## Chlamydomonas reinhardtii Uncharacterized protein (CHLRE_02g142206v5)

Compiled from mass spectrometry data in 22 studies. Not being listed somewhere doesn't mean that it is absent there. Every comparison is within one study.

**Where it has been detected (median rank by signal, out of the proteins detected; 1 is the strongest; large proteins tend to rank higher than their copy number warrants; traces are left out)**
* cultured cells | #490 of 2600 (19 studies, middle half 400 to 580)

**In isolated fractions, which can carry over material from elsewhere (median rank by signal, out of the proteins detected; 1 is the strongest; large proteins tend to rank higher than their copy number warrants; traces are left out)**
* cultured cells, membranes | #380 of 1800 (1 study)
* cultured cells, thylakoids | #620 of 2200 (1 study)

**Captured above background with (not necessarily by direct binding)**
* uL5c-HA pull-down vs untagged control, both at 25 °C — anti-HA pull-downs of plastid ribosomes (uL5c-HA) from Chlamydomonas reinhardtii CC-1690 cells vs anti-HA pull-downs from Chlamydomonas reinhardtii CC-1690 cells without HA-tagged protein — 25x (n=3)
* uL5c-HA pull-down vs untagged control, both after 15 min at 40 °C — anti-HA pull-downs of plastid ribosomes (uL5c-HA) from Chlamydomonas reinhardtii CC-1690 cells vs anti-HA pull-downs from Chlamydomonas reinhardtii CC-1690 cells without HA-tagged protein — 10x (n=3)
* uL5c-HA pull-down vs untagged control, both after 180 min at 40 °C — anti-HA pull-downs of plastid ribosomes (uL5c-HA) from Chlamydomonas reinhardtii CC-1690 cells vs anti-HA pull-downs from Chlamydomonas reinhardtii CC-1690 cells without HA-tagged protein — 24x (n=3)